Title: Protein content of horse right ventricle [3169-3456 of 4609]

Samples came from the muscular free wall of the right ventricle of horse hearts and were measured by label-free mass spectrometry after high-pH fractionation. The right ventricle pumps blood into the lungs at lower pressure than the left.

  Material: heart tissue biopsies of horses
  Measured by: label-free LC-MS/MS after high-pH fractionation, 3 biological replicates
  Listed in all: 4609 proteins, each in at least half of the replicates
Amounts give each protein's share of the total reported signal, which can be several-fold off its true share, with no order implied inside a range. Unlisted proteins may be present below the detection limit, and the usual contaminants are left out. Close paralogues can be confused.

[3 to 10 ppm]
  ABCA9, ATP-binding cassette, sub-family A (ABC1), member 9
  ABCF3, ATP-binding cassette, sub-family F (GCN20), member 3
  ACBD6, LHX4 antisense RNA 1
  ACOX1, acyl-CoA oxidase 1, palmitoyl
  ACSL5, acyl-CoA synthetase long-chain family member 5
  ADCY9, adenylate cyclase 9
  AGPAT1, 1-acylglycerol-3-phosphate O-acyltransferase 1
  AGPAT3, 1-acylglycerol-3-phosphate O-acyltransferase 3
  AGPAT5, 1-acylglycerol-3-phosphate O-acyltransferase 5
  AIDA, axin interactor, dorsalization associated
  AKT1S1, AKT1 substrate 1 (proline-rich)
  ALAS1, aminolevulinate, delta-, synthase 1
  ALDH1L2, aldehyde dehydrogenase 1 family, member L2
  ANKRD13A, ankyrin repeat domain 13A
  ANKRD17, ankyrin repeat domain 17
  AP4E1, adaptor-related protein complex 4, epsilon 1 subunit
  APLP2, amyloid beta (A4) precursor-like protein 2
  APOD, apolipoprotein D
  ARFGEF1, ADP-ribosylation factor guanine nucleotide-exchange factor 1 (brefeldin A-inhibited)
  ARHGEF11, Rho guanine nucleotide exchange factor (GEF) 11
  ARMCX3, Uncharacterized protein
  ATG5, autophagy related 5
  ATG9A, autophagy related 9A
  ATP13A1, ATPase type 13A1
  ATP6V1C1, Uncharacterized protein
  ATPAF2, ATP synthase mitochondrial F1 complex assembly factor 2
  AUP1, ancient ubiquitous protein 1
  BCHE, Equus caballus butyrylcholinesterase (BCHE), mRNA.
  BCL2L1, BCL2-like 1
  BIN1, bridging integrator 1
  BRK1, BRICK1, SCAR/WAVE actin-nucleating complex subunit
  C12orf73, chromosome 12 open reading frame 73
  C1orf50, chromosome 1 open reading frame 50
  C1QB, complement component 1, q subcomponent, B chain
  C9orf64, chromosome 9 open reading frame 64
  CALCOCO1, calcium binding and coiled-coil domain 1
  CAPN5, calpain 5
  CAPZA1, capping protein (actin filament) muscle Z-line, alpha 1
  CARD19, chromosome 9 open reading frame 89
  CBL, Cbl proto-oncogene, E3 ubiquitin protein ligase
  CBX1, chromobox homolog 1
  CCDC115, coiled-coil domain containing 115
  CCDC186, coiled-coil domain containing 186
  CD14, Equus caballus CD14 molecule (CD14), mRNA.
  CD58, CD58 molecule
  CDH19, cadherin 19, type 2
  CDIPT, CDP-diacylglycerol--inositol 3-phosphatidyltransferase
  CETN2, centrin, EF-hand protein, 2
  CHL1, cell adhesion molecule L1-like
  CHMP1B, charged multivesicular body protein 1B
  CLCC1, chloride channel CLIC-like 1
  CLNS1A, chloride channel, nucleotide-sensitive, 1A
  COL4A2, collagen, type IV, alpha 2
  COMMD1, copper metabolism (Murr1) domain containing 1
  CORO6, coronin 6
  COX15, cytochrome c oxidase assembly homolog 15 (yeast)
  CRELD1, cysteine-rich with EGF-like domains 1
  CRYM, crystallin, mu
  CSTF2, cleavage stimulation factor, 3 pre-RNA, subunit 2, 64kDa
  CTDP1, CTD (carboxy-terminal domain, RNA polymerase II, polypeptide A) phosphatase, subunit 1
  CTPS1, CTP synthase 1
  CTSV, Uncharacterized protein
  CUEDC2, CUE domain containing 2
  CUL4B, cullin 4B
  CWF19L1, CWF19-like 1, cell cycle control (S. pombe)
  CYBRD1, cytochrome b reductase 1
  CYP51A1, cytochrome P450, family 51, subfamily A, polypeptide 1
  DAPK3, death-associated protein kinase 3
  DCAF7, DDB1 and CUL4 associated factor 7
  DCAKD, dephospho-CoA kinase domain containing
  DCP1A, decapping mRNA 1A
  DCTN5, dynactin 5 (p25)
  DDRGK1, DDRGK domain containing 1
  DNAJB1, DnaJ (Hsp40) homolog, subfamily B, member 1
  DNLZ, DNL-type zinc finger
  DOCK6, dedicator of cytokinesis 6
  DOCK9, dedicator of cytokinesis 9
  DOHH, deoxyhypusine hydroxylase/monooxygenase
  DPP9, dipeptidyl-peptidase 9
  DPT, dermatopontin
  EIF3F, eukaryotic translation initiation factor 3, subunit F
  ELMO1, engulfment and cell motility 1
  ELP1, inhibitor of kappa light polypeptide gene enhancer in B-cells, kinase complex-associated protein
  EMC3, ER membrane protein complex subunit 3
  EML4, echinoderm microtubule associated protein like 4
  ENSECAG00000002016, Uncharacterized protein
  ENSECAG00000002652, Uncharacterized protein
  ENSECAG00000004121, Uncharacterized protein
  ENSECAG00000004674, Uncharacterized protein
  ENSECAG00000011652, Uncharacterized protein
  ENSECAG00000014518, Uncharacterized protein
  ENSECAG00000015906, Uncharacterized protein
  ENSECAG00000016052, Uncharacterized protein
  ENSECAG00000016257, Uncharacterized protein
  ENSECAG00000018619, Uncharacterized protein
  ENSECAG00000020675, Uncharacterized protein
  ENSECAG00000023195, Uncharacterized protein
  ENTPD2, ectonucleoside triphosphate diphosphohydrolase 2
  EPS8, epidermal growth factor receptor pathway substrate 8
  EWSR1, EWS RNA-binding protein 1
  EXOC5, exocyst complex component 5
  FAM173A, family with sequence similarity 173, member A
  FAM26F, family with sequence similarity 26, member F
  FBXL4, F-box and leucine-rich repeat protein 4
  FBXL8, Uncharacterized protein
  FBXO6, F-box protein 6
  FDX2, ferredoxin 1-like
  FOXRED1, FAD-dependent oxidoreductase domain containing 1
  FRMD5, FERM domain containing 5
  FRY, furry homolog (Drosophila)
  FUOM, fucose mutarotase
  FYTTD1, forty-two-three domain containing 1
  GAB1, Uncharacterized protein
  GALE, UDP-galactose-4-epimerase
  GBA2, glucosidase, beta (bile acid) 2
  GDPD1, glycerophosphodiester phosphodiesterase domain containing 1
  GGA2, golgi-associated, gamma adaptin ear containing, ARF binding protein 2
  GGPS1, geranylgeranyl diphosphate synthase 1
  GIT1, G protein-coupled receptor kinase interacting ArfGAP 1
  GMPR2, guanosine monophosphate reductase 2
  GNA13, guanine nucleotide binding protein (G protein), alpha 13
  GNAI1, guanine nucleotide binding protein (G protein), alpha inhibiting activity polypeptide 1
  GNB4, guanine nucleotide binding protein (G protein), beta polypeptide 4
  GOLGA5, golgin A5
  GOSR1, Golgi SNAP receptor complex member 1
  GPC4, glypican 4
  GPCPD1, glycerophosphocholine phosphodiesterase GDE1 homolog (S. cerevisiae)
  GTPBP8, GTP-binding protein 8 (putative)
  GUCY1B3, guanylate cyclase 1, soluble, beta 3
  HCLS1, hematopoietic cell-specific Lyn substrate 1
  HDAC7, histone deacetylase 7
  HECTD3, HECT domain containing E3 ubiquitin protein ligase 3
  HMGN2, high mobility group nucleosomal binding domain 2
  HPCAL1, hippocalcin-like 1
  HSD17B11, hydroxysteroid (17-beta) dehydrogenase 11
  HSPA14, heat shock 70kDa protein 14
  IGSF3, immunoglobulin superfamily, member 3
  IPO9, importin 9
  IRGQ, immunity-related GTPase family, Q
  JCAD
  KCNJ8, potassium inwardly-rectifying channel, subfamily J, member 8
  KERA, keratocan
  KIAA1161
  KIAA1217
  KIF1B, kinesin family member 1B
  KLC2, kinesin light chain 2
  KLHL22, kelch-like family member 22
  L1CAM, L1 cell adhesion molecule
  LIPE, lipase, hormone-sensitive
  LPCAT1, lysophosphatidylcholine acyltransferase 1
  LRBA, LPS-responsive vesicle trafficking, beach and anchor containing
  LSS, lanosterol synthase (2,3-oxidosqualene-lanosterol cyclase)
  MBLAC1, metallo-beta-lactamase domain containing 1
  MCC, mutated in colorectal cancers
  METTL7A, methyltransferase like 7A
  MIF4GD, MIF4G domain containing
  MINDY1, family with sequence similarity 63, member A
  MOB2, MOB kinase activator 2
  MPDZ, multiple PDZ domain protein
  MRM3, RNA methyltransferase like 1
  MRPL10, mitochondrial ribosomal protein L10
  MRPL51, mitochondrial ribosomal protein L51
  MRPS18C, mitochondrial ribosomal protein S18C
  MSRB1, Equus caballus methionine sulfoxide reductase B1 (SEPX1), mRNA.
  MTMR1, myotubularin related protein 1
  MTO1, mitochondrial tRNA translation optimization 1
  MTPAP, mitochondrial poly(A) polymerase
  MTR, 5-methyltetrahydrofolate-homocysteine methyltransferase
  MYL12A, myosin, light chain 12A, regulatory, non-sarcomeric
  MYOF, Uncharacterized protein
  NAA25, N(alpha)-acetyltransferase 25, NatB auxiliary subunit
  NASP, nuclear autoantigenic sperm protein (histone-binding)
  NAV1, neuron navigator 1
  NMRAL1, NmrA-like family domain containing 1
  NPC1, Niemann-Pick disease, type C1
  NR3C1, Equus caballus nuclear receptor subfamily 3, group C, member 1 (glucocorticoid receptor) (NR3C1), mRNA.
  NSUN4, NOP2/Sun domain family, member 4
  NUBP1, nucleotide binding protein 1
  NUDT6, nudix (nucleoside diphosphate linked moiety X)-type motif 6
  OMA1, OMA1 zinc metallopeptidase
  OSBPL11, oxysterol binding protein-like 11
  PAOX, polyamine oxidase (exo-N4-amino)
  PARL, presenilin associated, rhomboid-like
  PATL1, protein associated with topoisomerase II homolog 1 (yeast)
  PAXX, chromosome 9 open reading frame 142
  PCIF1, PDX1 C-terminal inhibiting factor 1
  PDLIM3, PDZ and LIM domain 3
  PDS5B, PDS5, regulator of cohesion maintenance, homolog B (S. cerevisiae)
  PDZD8, Uncharacterized protein
  PEF1, penta-EF-hand domain containing 1
  PGLYRP2, peptidoglycan recognition protein 2
  PHF5A, PHD finger-like domain-containing protein 5-like protein
  PLBD1, phospholipase B domain containing 1
  PLCD4, phospholipase C, delta 4
  PLEKHF2, pleckstrin homology domain containing, family F (with FYVE domain) member 2
  PNN, pinin, desmosome associated protein
  PODN, podocan
  PODXL, podocalyxin-like
  POFUT2, protein O-fucosyltransferase 2
  POLR2E, polymerase (RNA) II (DNA directed) polypeptide E, 25kDa
  PPM1L, protein phosphatase, Mg2+/Mn2+ dependent, 1L
  PPP6C, protein phosphatase 6, catalytic subunit
  PPTC7, PTC7 protein phosphatase homolog (S. cerevisiae)
  PROS1, protein S (alpha)
  PRPF3, pre-mRNA processing factor 3
  PRPF31, pre-mRNA processing factor 31
  PRPF40A, PRP40 pre-mRNA processing factor 40 homolog A (S. cerevisiae)
  PRPH, peripherin
  PSMB10, proteasome (prosome, macropain) subunit, beta type, 10
  PSMB9, proteasome (prosome, macropain) subunit, beta type, 9
  PSME3, Uncharacterized protein
  PUM1, pumilio RNA-binding family member 1
  PUS1, pseudouridylate synthase 1
  PXDN, peroxidasin homolog (Drosophila)
  PYURF, PIGY upstream reading frame
  R3HCC1, R3H domain and coiled-coil containing 1
  RAC3, ras-related C3 botulinum toxin substrate 3 (rho family, small GTP binding protein Rac3)
  RAD50, RAD50 homolog (S. cerevisiae)
  RALGAPB, Ral GTPase activating protein, beta subunit (non-catalytic)
  RAP1GDS1, RAP1, GTP-GDP dissociation stimulator 1
  RBBP9, retinoblastoma binding protein 9
  RBM12, Equus caballus RNA binding motif protein 12 (RBM12), mRNA.
  RBM17, RNA binding motif protein 17
  RBM26, RNA binding motif protein 26
  RBM38, RNA binding motif protein 38
  RBSN, zinc finger, FYVE domain containing 20
  RETREG1, family with sequence similarity 134, member B
  RMDN2, regulator of microtubule dynamics 2
  RMND1, required for meiotic nuclear division 1 homolog (S. cerevisiae)
  RNF214, ring finger protein 214
  RYR1, ryanodine receptor 1 (skeletal)
  SARAF, store-operated calcium entry-associated regulatory factor
  SCAPER, S-phase cyclin A-associated protein in the ER
  SDHC, Uncharacterized protein
  SEC24A, SEC24 family member A
  SEC63, SEC63 homolog (S. cerevisiae)
  SELENOP, Equus caballus selenoprotein P, plasma, 1 (SEPP1), mRNA.
  SERPINB10, Equus caballus serpin peptidase inhibitor, clade B (ovalbumin), member 10 (SERPINB10), mRNA.
  SF3B5, splicing factor 3b, subunit 5, 10kDa
  SHANK3
  SIRT4, sirtuin 4
  SMARCC2, SWI/SNF related, matrix associated, actin dependent regulator of chromatin, subfamily c, member 2
  SMU1, smu-1 suppressor of mec-8 and unc-52 homolog (C. elegans)
  SNAP29, synaptosomal-associated protein, 29kDa
  SNRPB2, Equus caballus small nuclear ribonucleoprotein polypeptide B (SNRPB2), mRNA.
  SNW1, SNW domain containing 1
  SNX16, sorting nexin 16
  SRRM1, serine/arginine repetitive matrix 1
  SRSF11, serine/arginine-rich splicing factor 11
  SSSCA1, Sjogren syndrome/scleroderma autoantigen 1
  STAT5B, signal transducer and activator of transcription 5B
  STIM1, stromal interaction molecule 1
  STK24, serine/threonine kinase 24
  STMN2, stathmin 2
  STX5, syntaxin 5
  TAOK1, TAO kinase 1
  TATDN3, TatD DNase domain containing 3
  TBC1D17, TBC1 domain family, member 17
  TCERG1, transcription elongation regulator 1
  TEFM, transcription elongation factor, mitochondrial
  TEPSIN, ENTH domain containing 2
  TFEB, transcription factor EB
  THEM4, thioesterase superfamily member 4
  TIMM23, Uncharacterized protein
  TMEM159, transmembrane protein 159
  TMEM40, transmembrane protein 40
  TOMM34, translocase of outer mitochondrial membrane 34
  TOP3B, topoisomerase (DNA) III beta
  TOR1B, torsin family 1, member B (torsin B)
  TRAPPC12, trafficking protein particle complex 12
  TRAPPC2L, trafficking protein particle complex 2-like
  TSC1, tuberous sclerosis 1
  UBA7, ubiquitin-like modifier activating enzyme 7
  UBR1, ubiquitin protein ligase E3 component n-recognin 1
  UMPS, Uncharacterized protein
  UPRT, uracil phosphoribosyltransferase (FUR1) homolog (S. cerevisiae)
  USP8, ubiquitin specific peptidase 8
  VNN1, vanin 1
  VPS11, vacuolar protein sorting 11 homolog (S. cerevisiae)
  VPS16, vacuolar protein sorting 16 homolog (S. cerevisiae)
  VTI1B, vesicle transport through interaction with t-SNAREs 1B
  WASL, Wiskott-Aldrich syndrome-like
  WBP11, WW domain binding protein 11
  WDR92, Uncharacterized protein
  WIPF1, WAS/WASL interacting protein family, member 1
  WNK2, WNK lysine deficient protein kinase 2
  XPO7, exportin 7
  YTHDF1, YTH domain family, member 1